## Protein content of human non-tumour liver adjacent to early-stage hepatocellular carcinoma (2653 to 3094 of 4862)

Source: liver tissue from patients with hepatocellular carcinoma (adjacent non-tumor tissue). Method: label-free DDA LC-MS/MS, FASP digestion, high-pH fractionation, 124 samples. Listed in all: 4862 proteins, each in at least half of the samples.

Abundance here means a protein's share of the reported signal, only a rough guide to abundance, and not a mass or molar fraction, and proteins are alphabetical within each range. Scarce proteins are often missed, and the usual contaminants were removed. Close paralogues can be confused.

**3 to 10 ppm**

| gene | description |
| --- | --- |
| AARS2 | Alanine--tRNA ligase, mitochondrial |
| AASDHPPT | L-aminoadipate-semialdehyde dehydrogenase-phosphopantetheinyl transferase |
| ABCB4 | Phosphatidylcholine translocator ABCB4 |
| ABCB8 | Mitochondrial potassium channel ATP-binding subunit |
| ABCF3 | ATP-binding cassette sub-family F member 3 |
| ABHD11 | sn-1-specific diacylglycerol lipase ABHD11 |
| ABI1 | Abl interactor 1 |
| ACOT4 | Peroxisomal succinyl-coenzyme A thioesterase |
| ACTL6A | Actin-like protein 6A |
| ACTR10 | Actin-related protein 10 |
| ADH7 | All-trans-retinol dehydrogenase [NAD(+)] ADH7 |
| AGFG1 | Arf-GAP domain and FG repeat-containing protein 1 |
| AGO1 | Protein argonaute-1 |
| AKT2 | RAC-beta serine/threonine-protein kinase |
| ALDH1A2 | Retinal dehydrogenase 2 |
| ALG1 | Chitobiosyldiphosphodolichol beta-mannosyltransferase |
| ALG11 | GDP-Man:Man(3)GlcNAc(2)-PP-Dol alpha-1,2-mannosyltransferase |
| ANG | Angiogenin |
| ANO6 | Anoctamin-6 |
| ANXA9 | Annexin A9 |
| AP1S1 | AP-1 complex subunit sigma-1A |
| AP3M1 | AP-3 complex subunit mu-1 |
| APBB1IP | Amyloid beta A4 precursor protein-binding family B member 1-interacting protein |
| APIP | Methylthioribulose-1-phosphate dehydratase |
| APOM | Apolipoprotein M |
| ARAF | Serine/threonine-protein kinase A-Raf |
| ARFIP1 | Arfaptin-1 |
| ARIH1 | E3 ubiquitin-protein ligase ARIH1 |
| ARL8B | ADP-ribosylation factor-like protein 8B |
| ARMC1 | Armadillo repeat-containing protein 1 |
| ARMC10 | Armadillo repeat-containing protein 10 |
| ASPN | Asporin |
| ASPSCR1 | Tether containing UBX domain for GLUT4 |
| ATE1 | Arginyl-tRNA--protein transferase 1 |
| ATP6V0A1 | V-type proton ATPase 116 kDa subunit a 1 |
| ATP6V1D | V-type proton ATPase subunit D |
| ATXN2L | Ataxin-2-like protein |
| AUP1 | Lipid droplet-regulating VLDL assembly factor AUP1 |
| AZU1 | Azurocidin |
| BABAM1 | BRISC and BRCA1-A complex member 1 |
| BCAP29 | B-cell receptor-associated protein 29 |
| BIN2 | Bridging integrator 2 |
| BROX | BRO1 domain-containing protein BROX |
| BTD | Biotinidase |
| BZW2 | eIF5-mimic protein 1 |
| C1QA | Complement C1q subcomponent subunit A |
| C6orf120 | UPF0669 protein C6orf120 |
| CA5A | Carbonic anhydrase 5A, mitochondrial |
| CADM1 | Cell adhesion molecule 1 |
| CAMK2G | Calcium/calmodulin-dependent protein kinase type II subunit gamma |
| CARM1 | Histone-arginine methyltransferase CARM1 |
| CASP6 | Caspase-6 |
| CCDC50 | Coiled-coil domain-containing protein 50 |
| CCDC90B | Coiled-coil domain-containing protein 90B, mitochondrial |
| CD46 | Membrane cofactor protein |
| CDC42BPA | Serine/threonine-protein kinase MRCK alpha |
| CDO1 | Cysteine dioxygenase type 1 |
| CERS4 | Ceramide synthase 4 |
| CERT1 | Ceramide transfer protein |
| CFHR5 | Complement factor H-related protein 5 |
| CHMP2A | Charged multivesicular body protein 2a |
| CHMP6 | Charged multivesicular body protein 6 |
| CHORDC1 | Cysteine and histidine-rich domain-containing protein 1 |
| CIAO2A | Cytosolic iron-sulfur assembly component 2A |
| CIRBP | Cold-inducible RNA-binding protein |
| CISD3 | CDGSH iron-sulfur domain-containing protein 3, mitochondrial |
| CLPTM1L | Lipid scramblase CLPTM1L |
| COA6 | Cytochrome c oxidase assembly factor 6 homolog |
| COL1A2 | Collagen alpha-2(I) chain |
| COMMD3 | COMM domain-containing protein 3 |
| COMMD4 | COMM domain-containing protein 4 |
| COMTD1 | Catechol O-methyltransferase domain-containing protein 1 |
| COPS8 | COP9 signalosome complex subunit 8 |
| COPZ2 | Coatomer subunit zeta-2 |
| COX17 | Cytochrome c oxidase copper chaperone |
| COX20 | Cytochrome c oxidase assembly protein COX20, mitochondrial |
| CRELD1 | Protein disulfide isomerase CRELD1 |
| CRELD2 | Protein disulfide isomerase CRELD2 |
| CSRP2 | Cysteine and glycine-rich protein 2 |
| CTNNA2 | Catenin alpha-2 |
| CTPS2 | CTP synthase 2 |
| CTSF | Cathepsin F |
| CTSL | Procathepsin L |
| CYP2A13 | Cytochrome P450 2A13 |
| CYP4V2 | Cytochrome P450 4V2 |
| DAB2 | Disabled homolog 2 |
| DCAKD | Dephospho-CoA kinase domain-containing protein |
| DCTN3 | Dynactin subunit 3 |
| DDO | D-aspartate oxidase |
| DDX19B | ATP-dependent RNA helicase DDX19B |
| DDX49 | Probable ATP-dependent RNA helicase DDX49 |
| DENND10 | DENN domain-containing protein 10 |
| DENND4A | C-myc promoter-binding protein |
| DENR | Density-regulated protein |
| DERL2 | Derlin-2 |
| DHODH | Dihydroorotate dehydrogenase (quinone), mitochondrial |
| DHRS11 | Dehydrogenase/reductase SDR family member 11 |
| DHRS7B | Dehydrogenase/reductase SDR family member 7B |
| DMAC2L | ATP synthase subunit s, mitochondrial |
| DNAJB9 | DnaJ homolog subfamily B member 9 |
| DNAJC25 | DnaJ homolog subfamily C member 25 |
| DNAJC5 | DnaJ homolog subfamily C member 5 |
| DNAJC7 | DnaJ homolog subfamily C member 7 |
| DNAJC8 | DnaJ homolog subfamily C member 8 |
| DOCK2 | Dedicator of cytokinesis protein 2 |
| DPH5 | Diphthine methyl ester synthase |
| DPM3 | Dolichol-phosphate mannosyltransferase subunit 3 |
| DPP4 | Dipeptidyl peptidase 4 |
| DRG2 | Developmentally-regulated GTP-binding protein 2 |
| DSG2 | Desmoglein-2 |
| DST | Dystonin |
| DUT | Deoxyuridine 5'-triphosphate nucleotidohydrolase, mitochondrial |
| DYNLRB1/DYNLRB2 | Dynein light chain roadblock-type 1 |
| DYNLT1 | Dynein light chain Tctex-type 1 |
| EBAG9 | Receptor-binding cancer antigen expressed on SiSo cells |
| EDC4 | Enhancer of mRNA-decapping protein 4 |
| EFEMP1 | EGF-containing fibulin-like extracellular matrix protein 1 |
| EHBP1 | EH domain-binding protein 1 |
| ELAC2 | Zinc phosphodiesterase ELAC protein 2 |
| ELP2 | Elongator complex protein 2 |
| EMC2 | ER membrane protein complex subunit 2 |
| EML1 | Echinoderm microtubule-associated protein-like 1 |
| EML3 | Echinoderm microtubule-associated protein-like 3 |
| ERAP2 | Endoplasmic reticulum aminopeptidase 2 |
| ERBB2 | Receptor tyrosine-protein kinase erbB-2 |
| ERI3 | ERI1 exoribonuclease 3 |
| ERLEC1 | Endoplasmic reticulum lectin 1 |
| ETFRF1 | Electron transfer flavoprotein regulatory factor 1 |
| EVL | Ena/VASP-like protein |
| EXOC1 | Exocyst complex component 1 |
| EXOC2 | Exocyst complex component 2 |
| EXOC4 | Exocyst complex component 4 |
| EXOC5 | Exocyst complex component 5 |
| EXOC7 | Exocyst complex component 7 |
| F13A1 | Coagulation factor XIII A chain |
| FAM136A | Protein FAM136A |
| FAM185A | Protein FAM185A |
| FAM3C | Protein FAM3C |
| FAM98B | Protein FAM98B |
| FAS | Tumor necrosis factor receptor superfamily member 6 |
| FBXO2 | F-box only protein 2 |
| FCGR3A | Low affinity immunoglobulin gamma Fc region receptor III-A |
| FEN1 | Flap endonuclease 1 |
| FGD4 | FYVE, RhoGEF and PH domain-containing protein 4 |
| FHIT | Bis(5'-adenosyl)-triphosphatase |
| FUCA2 | Plasma alpha-L-fucosidase |
| FUNDC2 | FUN14 domain-containing protein 2 |
| FXR1 | RNA-binding protein FXR1 |
| GAK | Cyclin-G-associated kinase |
| GAPVD1 | GTPase-activating protein and VPS9 domain-containing protein 1 |
| GATD1 | Glutamine amidotransferase-like class 1 domain-containing protein 1 |
| GIMAP1 | GTPase IMAP family member 1 |
| GIMAP8 | GTPase IMAP family member 8 |
| GIT2 | ARF GTPase-activating protein GIT2 |
| GJB1 | Gap junction beta-1 protein |
| GM2A | Ganglioside GM2 activator |
| GMFG | Glia maturation factor gamma |
| GNAI1 | Guanine nucleotide-binding protein G(i) subunit alpha-1 |
| GNAO1 | Guanine nucleotide-binding protein G(o) subunit alpha |
| GNL1 | Guanine nucleotide-binding protein-like 1 |
| GNS | N-acetylglucosamine-6-sulfatase |
| GOLGA4 | Golgin subfamily A member 4 |
| GOLGA5 | Golgin subfamily A member 5 |
| GOLPH3 | Golgi phosphoprotein 3 |
| GON7 | EKC/KEOPS complex subunit GON7 |
| GPC6 | Glypican-6 |
| GPT2 | Alanine aminotransferase 2 |
| GRB14 | Growth factor receptor-bound protein 14 |
| GSK3B | Glycogen synthase kinase-3 beta |
| HABP2 | Factor VII-activating protease |
| HECTD1 | E3 ubiquitin-protein ligase HECTD1 |
| HIP1 | Huntingtin-interacting protein 1 |
| HK1 | Hexokinase-1 |
| HKDC1 | Hexokinase HKDC1 |
| HTT | Huntingtin |
| IFIT5 | Interferon-induced protein with tetratricopeptide repeats 5 |
| IFITM3 | Interferon-induced transmembrane protein 3 |
| IGHV1-46 | Immunoglobulin heavy variable 1-46 |
| IGHV3-23 | Immunoglobulin heavy variable 3-23 |
| IGLV3-19 | Immunoglobulin lambda variable 3-19 |
| IPO4 | Importin-4 |
| ISYNA1 | Inositol-3-phosphate synthase 1 |
| ITGAM | Integrin alpha-M |
| ITGB3 | Integrin beta-3 |
| ITIH3 | Inter-alpha-trypsin inhibitor heavy chain H3 |
| JPH1 | Junctophilin-1 |
| KCTD21 | BTB/POZ domain-containing protein KCTD21 |
| KIAA1217 | Sickle tail protein homolog |
| KLKB1 | Plasma kallikrein |
| KRAS | GTPase KRas |
| KYAT1 | Kynurenine--oxoglutarate transaminase 1 |
| LAD1 | Ladinin-1 |
| LAMB2 | Laminin subunit beta-2 |
| LAMC1 | Laminin subunit gamma-1 |
| LAMTOR3 | Ragulator complex protein LAMTOR3 |
| LARS2 | Leucine--tRNA ligase, mitochondrial |
| LBP | Lipopolysaccharide-binding protein |
| LCN2 | Neutrophil gelatinase-associated lipocalin |
| LIN7C | Protein lin-7 homolog C |
| LLGL2 | LLGL scribble cell polarity complex component 2 |
| LMCD1 | LIM and cysteine-rich domains protein 1 |
| LONP2 | Lon protease homolog 2, peroxisomal |
| LSM3 | U6 snRNA-associated Sm-like protein LSm3 |
| LSR | Lipolysis-stimulated lipoprotein receptor |
| LUC7L3 | Luc7-like protein 3 |
| LZTFL1 | Leucine zipper transcription factor-like protein 1 |
| MACROH2A1 | Core histone macro-H2A.1 |
| MAP7 | Ensconsin |
| MAPK14 | Mitogen-activated protein kinase 14 |
| MAPK3 | Mitogen-activated protein kinase 3 |
| MARS2 | Methionine--tRNA ligase, mitochondrial |
| MCAT | Malonyl-CoA-acyl carrier protein transacylase, mitochondrial |
| MFF | Mitochondrial fission factor |
| MGAT1 | Alpha-1,3-mannosyl-glycoprotein 2-beta-N-acetylglucosaminyltransferase |
| MIOS | GATOR2 complex protein MIOS |
| MIPEP | Mitochondrial intermediate peptidase |
| MME | Neprilysin |
| MNDA | Myeloid cell nuclear differentiation antigen |
| MOB1A | MOB kinase activator 1A |
| MOCOS | Molybdenum cofactor sulfurase |
| MOCS1 | Molybdenum cofactor biosynthesis protein 1 |
| MPP1 | 55 kDa erythrocyte membrane protein |
| MRE11 | Double-strand break repair protein MRE11 |
| MRPL37 | Large ribosomal subunit protein mL37 |
| MRPS18B | Small ribosomal subunit protein mS40 |
| MRPS35 | Small ribosomal subunit protein mS35 |
| MT-CYB | Cytochrome b |
| MTCH1 | Mitochondrial carrier homolog 1 |
| MZB1 | Marginal zone B- and B1-cell-specific protein |
| NARS2 | Asparaginyl-tRNA synthetase |
| NCBP1 | Nuclear cap-binding protein subunit 1 |
| NCSTN | Nicastrin |
| NDUFA2 | NADH dehydrogenase [ubiquinone] 1 alpha subcomplex subunit 2 |
| NDUFB1 | NADH dehydrogenase [ubiquinone] 1 beta subcomplex subunit 1 |
| NDUFB6 | NADH dehydrogenase [ubiquinone] 1 beta subcomplex subunit 6 |
| NECAP2 | Adaptin ear-binding coat-associated protein 2 |
| NEDD4 | E3 ubiquitin-protein ligase NEDD4 |
| NFIA | Nuclear factor 1 A-type |
| NIPBL | Nipped-B-like protein |
| NMD3 | 60S ribosomal export protein NMD3 |
| NMRAL1 | NmrA-like family domain-containing protein 1 |
| NMRK1 | Nicotinamide riboside kinase 1 |
| NPEPL1 | Probable aminopeptidase NPEPL1 |
| NPL | N-acetylneuraminate lyase |
| NPTN | Neuroplastin |
| NRP1 | Neuropilin-1 |
| NT5C2 | Cytosolic purine 5'-nucleotidase |
| NUBPL | Iron-sulfur cluster transfer protein NUBPL |
| NUDCD2 | NudC domain-containing protein 2 |
| NUDT12 | NAD-capped RNA hydrolase NUDT12 |
| NUMB | Protein numb homolog |
| NUP133 | Nuclear pore complex protein Nup133 |
| NUP210 | Nuclear pore membrane glycoprotein 210 |
| OAS1 | 2'-5'-oligoadenylate synthase 1 |
| OSBPL11 | Oxysterol-binding protein-related protein 11 |
| OSGEP | tRNA N6-adenosine threonylcarbamoyltransferase |
| OXCT1 | Succinyl-CoA:3-ketoacid coenzyme A transferase 1, mitochondrial |
| P3H1 | Prolyl 3-hydroxylase 1 |
| PAFAH2 | Platelet-activating factor acetylhydrolase 2, cytoplasmic |
| PALLD | Palladin |
| PARD3 | Partitioning defective 3 homolog |
| PARP14 | Protein mono-ADP-ribosyltransferase PARP14 |
| PAXX | Protein PAXX |
| PBDC1 | Protein PBDC1 |
| PCBD2 | Pterin-4-alpha-carbinolamine dehydratase 2 |
| PCYT1A | Choline-phosphate cytidylyltransferase A |
| PDCD10 | Programmed cell death protein 10 |
| PDK2 | [Pyruvate dehydrogenase (acetyl-transferring)] kinase isozyme 2, mitochondrial |
| PDK4 | [Pyruvate dehydrogenase (acetyl-transferring)] kinase isozyme 4, mitochondrial |
| PEF1 | Peflin |
| PEX11A | Peroxisomal membrane protein 11A |
| PEX3 | Peroxisomal biogenesis factor 3 |
| PEX5 | Peroxisomal targeting signal 1 receptor |
| PFDN2 | Prefoldin subunit 2 |
| PFDN5 | Prefoldin subunit 5 |
| PFKM | ATP-dependent 6-phosphofructokinase, muscle type |
| PGM5 | Phosphoglucomutase-like protein 5 |
| PGPEP1 | Pyroglutamyl-peptidase 1 |
| PIK3R1 | Phosphatidylinositol 3-kinase regulatory subunit alpha |
| PIR | Pirin |
| PLA2G12B | Group XIIB secretory phospholipase A2-like protein |
| PLCG2 | 1-phosphatidylinositol 4,5-bisphosphate phosphodiesterase gamma-2 |
| PLEKHO2 | Pleckstrin homology domain-containing family O member 2 |
| PLOD1 | Procollagen-lysine,2-oxoglutarate 5-dioxygenase 1 |
| PLXNB1 | Plexin-B1 |
| POLR2B | DNA-directed RNA polymerase II subunit RPB2 |
| PPAT | Amidophosphoribosyltransferase |
| PPFIBP2 | Liprin-beta-2 |
| PPOX | Protoporphyrinogen oxidase |
| PPP1CC | Serine/threonine-protein phosphatase PP1-gamma catalytic subunit |
| PPP1R21 | Protein phosphatase 1 regulatory subunit 21 |
| PPP2CB | Serine/threonine-protein phosphatase 2A catalytic subunit beta isoform |
| PPP2R1B | Serine/threonine-protein phosphatase 2A 65 kDa regulatory subunit A beta isoform |
| PPP4R3B | Serine/threonine-protein phosphatase 4 regulatory subunit 3B |
| PPP6R3 | Serine/threonine-protein phosphatase 6 regulatory subunit 3 |
| PRKAB1 | 5'-AMP-activated protein kinase subunit beta-1 |
| PRKACB | cAMP-dependent protein kinase catalytic subunit beta |
| PRKG1 | cGMP-dependent protein kinase 1 |
| PRODH | Proline dehydrogenase 1, mitochondrial |
| PSME3 | Proteasome activator complex subunit 3 |
| PSMG1 | Proteasome assembly chaperone 1 |
| PSPH | Phosphoserine phosphatase |
| PTDSS1 | Phosphatidylserine synthase 1 |
| PTGIS | Prostacyclin synthase |
| PTK2 | Focal adhesion kinase 1 |
| PTK2B | Protein-tyrosine kinase 2-beta |
| PTPN1 | Tyrosine-protein phosphatase non-receptor type 1 |
| PTPRF | Receptor-type tyrosine-protein phosphatase F |
| QKI | KH domain-containing RNA-binding protein QKI |
| QTRT1 | Queuine tRNA-ribosyltransferase catalytic subunit 1 |
| RAB13 | Ras-related protein Rab-13 |
| RAB27A | Ras-related protein Rab-27A |
| RAB3GAP1 | Rab3 GTPase-activating protein catalytic subunit |
| RAB43 | Ras-related protein Rab-43 |
| RAB6C | Ras-related protein Rab-6C |
| RAB8B | Ras-related protein Rab-8B |
| RAB9A | Ras-related protein Rab-9A |
| RABGGTB | Geranylgeranyl transferase type-2 subunit beta |
| RABL3 | Rab-like protein 3 |
| RAP2B | Ras-related protein Rap-2b |
| RBM47 | RNA-binding protein 47 |
| RCC2 | Protein RCC2 |
| RCN2 | Reticulocalbin-2 |
| RDH13 | Retinol dehydrogenase 13 |
| RENBP | N-acylglucosamine 2-epimerase |
| RHOB | Rho-related GTP-binding protein RhoB |
| RHOC | Rho-related GTP-binding protein RhoC |
| RHOT1 | Mitochondrial Rho GTPase 1 |
| RHOT2 | Mitochondrial Rho GTPase 2 |
| RIC8A | Chaperone Ric-8A |
| RIOK1 | Serine/threonine-protein kinase RIO1 |
| RLIG1 | RNA ligase 1 |
| RMND1 | Required for meiotic nuclear division protein 1 homolog |
| RNASE2 | Non-secretory ribonuclease |
| RNF170 | E3 ubiquitin-protein ligase RNF170 |
| RNF214 | RING finger protein 214 |
| RPA2 | Replication protein A 32 kDa subunit |
| RPL26L1 | Ribosomal protein uL24-like |
| RPS27 | Small ribosomal subunit protein eS27 |
| RRAS2 | Ras-related protein R-Ras2 |
| RRM2B | Ribonucleoside-diphosphate reductase subunit M2 B |
| RTN4IP1 | NAD(P)H oxidoreductase RTN4IP1, mitochondrial |
| RUSF1 | RUS family member 1 |
| S100A13 | Protein S100-A13 |
| SCAMP1 | Secretory carrier-associated membrane protein 1 |
| SCRN3 | Secernin-3 |
| SDR39U1 | Epimerase family protein SDR39U1 |
| SELENOI | Ethanolaminephosphotransferase 1 |
| SERPINA4 | Kallistatin |
| SERPINA7 | Thyroxine-binding globulin |
| SETD7 | Histone-lysine N-methyltransferase SETD7 |
| SH3BGRL2 | SH3 domain-binding glutamic acid-rich-like protein 2 |
| SH3GLB1 | Endophilin-B1 |
| SHC1 | SHC-transforming protein 1 |
| SIGLEC1 | Sialoadhesin |
| SLC22A7 | Solute carrier family 22 member 7 |
| SLC25A42 | Mitochondrial coenzyme A transporter SLC25A42 |
| SLC26A1 | Sulfate anion transporter 1 |
| SLC2A1 | Solute carrier family 2, facilitated glucose transporter member 1 |
| SLC33A1 | Acetyl-coenzyme A transporter 1 |
| SLC39A11 | Zinc transporter ZIP11 |
| SLC4A4 | Electrogenic sodium bicarbonate cotransporter 1 |
| SLC67A1 | Solute carrier family 67 member A1 |
| SMAP2 | Stromal membrane-associated protein 2 |
| SMARCC2 | SWI/SNF complex subunit SMARCC2 |
| SMU1 | WD40 repeat-containing protein SMU1 |
| SNCA | Alpha-synuclein |
| SNRPB2 | U2 small nuclear ribonucleoprotein B'' |
| SNX27 | Sorting nexin-27 |
| SNX4 | Sorting nexin-4 |
| SOD3 | Extracellular superoxide dismutase [Cu-Zn] |
| SORBS3 | Vinexin |
| SOWAHC | Ankyrin repeat domain-containing protein SOWAHC |
| SPATA20 | Spermatogenesis-associated protein 20 |
| SPG7 | Mitochondrial inner membrane m-AAA protease component paraplegin |
| SPON1 | Spondin-1 |
| SRP19 | Signal recognition particle 19 kDa protein |
| SRSF5 | Serine/arginine-rich splicing factor 5 |
| SSRP1 | FACT complex subunit SSRP1 |
| STAM2 | Signal transducing adapter molecule 2 |
| STK24 | Serine/threonine-protein kinase 24 |
| STX5 | Syntaxin-5 |
| SUGCT | Succinyl-CoA:glutarate CoA-transferase |
| SULT1A4/SULT1A3 | Sulfotransferase 1A4 |
| SUMO2 | Small ubiquitin-related modifier 2 |
| SUN2 | SUN domain-containing protein 2 |
| SUPV3L1 | ATP-dependent RNA helicase SUPV3L1, mitochondrial |
| SYNGR2 | Synaptogyrin-2 |
| TAPT1 | Transmembrane anterior posterior transformation protein 1 homolog |
| TATDN1 | Deoxyribonuclease TATDN1 |
| TBC1D17 | TBC1 domain family member 17 |
| TBCB | Tubulin-folding cofactor B |
| TGOLN2 | Trans-Golgi network integral membrane protein 2 |
| TIAL1 | Nucleolysin TIAR |
| TLCD4 | TLC domain-containing protein 4 |
| TMEM126A | Transmembrane protein 126A |
| TMEM135 | Transmembrane protein 135 |
| TMEM167A | Protein kish-A |
| TMEM176B | Transmembrane protein 176B |
| TMEM192 | Transmembrane protein 192 |
| TMEM245 | Transmembrane protein 245 |
| TMEM30A | Cell cycle control protein 50A |
| TMEM41B | Transmembrane protein 41B |
| TMEM70 | Transmembrane protein 70, mitochondrial |
| TMLHE | Trimethyllysine dioxygenase, mitochondrial |
| TMX2 | Thioredoxin-related transmembrane protein 2 |
| TMX4 | Thioredoxin-related transmembrane protein 4 |
| TNFAIP2 | Tumor necrosis factor alpha-induced protein 2 |
| TOM1L1 | TOM1-like protein 1 |
| TP53RK | EKC/KEOPS complex subunit TP53RK |
| TPD52L1 | Tumor protein D53 |
| TPK1 | Thiamine pyrophosphokinase 1 |
| TRIOBP | TRIO and F-actin-binding protein |
| TTPAL | Alpha-tocopherol transfer protein-like |
| TUBB4A | Tubulin beta-4A chain |
| TUBG1 | Tubulin gamma-1 chain |
| UBAP2L | Ubiquitin-associated protein 2-like |
| UBE2I | SUMO-conjugating enzyme UBC9 |
| UBE2L6 | Ubiquitin/ISG15-conjugating enzyme E2 L6 |
| UBE2Z | Ubiquitin-conjugating enzyme E2 Z |
| UBXN1 | UBX domain-containing protein 1 |
| UGT2A1 | UDP-glucuronosyltransferase 2A1 |
| UNC13B | Protein unc-13 homolog B |
| USP10 | Ubiquitin carboxyl-terminal hydrolase 10 |
| VAMP8 | Vesicle-associated membrane protein 8 |
| VBP1 | Prefoldin subunit 3 |
| VKORC1L1 | Vitamin K epoxide reductase complex subunit 1-like protein 1 |
| VPS28 | Vacuolar protein sorting-associated protein 28 homolog |
| VPS33B | Vacuolar protein sorting-associated protein 33B |
| VPS45 | Vacuolar protein sorting-associated protein 45 |
| VPS4A | Vacuolar protein sorting-associated protein 4A |
| VTI1B | Vesicle transport through interaction with t-SNAREs homolog 1B |
| WDR11 | WD repeat-containing protein 11 |
| WDR82 | WD repeat-containing protein 82 |
| WNK1 | Serine/threonine-protein kinase WNK1 |
| XIAP | E3 ubiquitin-protein ligase XIAP |
| XPOT | Exportin-T |
| XRN2 | 5'-3' exoribonuclease 2 |
| YIF1A | Protein YIF1A |
| YTHDF3 | YTH domain-containing family protein 3 |
| ZFR | Zinc finger RNA-binding protein |
| ZNRD2 | Protein ZNRD2 |